# KIAA1033 KIAA1033 protein in Homo sapiens

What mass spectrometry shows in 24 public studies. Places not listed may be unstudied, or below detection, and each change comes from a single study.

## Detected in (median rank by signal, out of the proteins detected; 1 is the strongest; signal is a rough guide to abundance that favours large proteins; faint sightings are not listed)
LM2 cells	#820 of 7400 (1 study)
gingival fibroblasts (Homo sapiens with Human alphaherpesvirus 1)	#1200 of 5200 (1 study)
osteoblasts	#1500 of 7100 (1 study)
HMC3 cells	#1600 of 8200 (1 study)
ARPE-19 cells	#1800 of 8300 (1 study)
coronary artery smooth muscle cells	#1200 of 3600 (2 studies, 480 to 2000)
bone marrow mesenchymal stem cells	#1800 of 7100 (1 study)
prefrontal cortex	#2000 of 8500 (1 study)
U-87 MG cells	#1900 of 7400 (1 study)
craniopharyngioma	#1700 of 5300 (1 study)
Mast97 cells	#2200 of 8700 (1 study)
GAMG cells	#2100 of 7400 (1 study)
giant cell tumor of bone cells	#2100 of 7000 (1 study)
KCNR cells	#2400 of 8700 (1 study)
MAST109 cells	#2500 of 8700 (1 study)
BT-20 cells	#2400 of 8100 (1 study)
osteosarcoma cells	#2400 of 7100 (1 study)
HaCaT cells	#2800 of 8400 (1 study)
colon	#2200 of 4300 (1 study)
RKO cells	#3000 of 7400 (1 study)
Hs 578T cells	#2700 of 5800 (1 study)
breast tumor	#3000 of 6700 (1 study)
SEM cells	#3400 of 8100 (1 study)
T2 cells	#2700 of 4700 (1 study)
proximal tubular epithelial cells	#3300 of 6400 (1 study)
breast	#4800 of 7300 (1 study)

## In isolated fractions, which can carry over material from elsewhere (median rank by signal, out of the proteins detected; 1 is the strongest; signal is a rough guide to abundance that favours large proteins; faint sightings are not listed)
Huh7 cells, cytoplasm	#970 of 5700 (1 study)
A549 cells, early endosomes (Homo sapiens with Influenza A virus)	#1300 of 7400 (1 study)
A549 cells, late endosomes (Homo sapiens with Influenza A virus)	#1400 of 7200 (1 study)

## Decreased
human HT-29 colorectal adenocarcinoma cells | 25 µM mitragynine (24 h) vs DMSO vehicle | 1.8× (n=5)
human HT-29 colorectal adenocarcinoma cells | 50 µM mitragynine (24 h) vs DMSO vehicle | 1.6× (n=5)

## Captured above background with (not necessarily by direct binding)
anti-FLAG pull-downs from human 293GP cells | FLAG-RSK3 pull-down vs empty FLAG vector pull-down | quantified only in FLAG-RSK3 (n=3)

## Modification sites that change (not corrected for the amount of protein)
S1158 phosphorylation (A0A087X256): human pluripotent stem cells differentiating into cerebral organoids | 4 days vs 0 min of differentiation | 1.6× lower (n=4)
S1158 phosphorylation (A0A087X256): human pluripotent stem cells differentiating into cerebral organoids | 8 days vs 0 min of differentiation | 1.7× lower (n=4)
S7 phosphorylation (A0A087X256): human PANC-1 pancreatic carcinoma cells | vvDD-IL2 vaccinia virus infection vs mock | 3.8× higher (n=4)
T1157 phosphorylation (A0A087X256): human pluripotent stem cells differentiating into cerebral organoids | 4 days vs 0 min of differentiation | 1.4× lower (n=4)
T1157 phosphorylation (A0A087X256): human pluripotent stem cells differentiating into cerebral organoids | 8 days vs 0 min of differentiation | 1.6× lower (n=4)